# apoc2 Apolipoprotein C-II in Danio rerio

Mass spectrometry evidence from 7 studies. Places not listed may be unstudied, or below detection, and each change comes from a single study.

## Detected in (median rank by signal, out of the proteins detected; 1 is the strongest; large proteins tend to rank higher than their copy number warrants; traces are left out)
larval trunk  #200 of 5700 (1 study)
heart  #240 of 1200 (1 study)
eye  #400 of 2700 (1 study)
atrium  #570 of 5300 (1 study)
liver  #640 of 5200 (1 study)
ventricle  #630 of 5000 (1 study)
sperm  #1400 of 4700 (1 study)
larva  #1800 of 6000 (1 study)